## ANXA1 Annexin in Macaca fascicularis [A0A2K5W030]

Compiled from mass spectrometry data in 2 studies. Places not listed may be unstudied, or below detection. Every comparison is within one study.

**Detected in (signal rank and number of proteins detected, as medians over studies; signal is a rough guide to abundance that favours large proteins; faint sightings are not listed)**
• spinal cord  rank 95 of 5200 (1 study)
• cerebral cortex  rank 590 of 5300 (1 study)

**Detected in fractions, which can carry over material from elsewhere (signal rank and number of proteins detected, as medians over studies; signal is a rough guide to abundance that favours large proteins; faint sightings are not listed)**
• cerebral cortex, synaptosomes  rank 1300 of 7900 (1 study)